## Ankyrin 2 (ANK2), Macaca fascicularis

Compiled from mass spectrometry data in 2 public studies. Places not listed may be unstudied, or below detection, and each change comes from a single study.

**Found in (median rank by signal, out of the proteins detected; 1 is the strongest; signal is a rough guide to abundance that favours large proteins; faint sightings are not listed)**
cerebral cortex [no. 52 of 5300 (1 study)]
spinal cord [no. 120 of 5200 (1 study)]

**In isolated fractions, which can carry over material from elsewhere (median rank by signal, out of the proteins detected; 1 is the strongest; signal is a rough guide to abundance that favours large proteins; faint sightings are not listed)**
cerebral cortex, synaptosomes [no. 230 of 7900 (1 study)]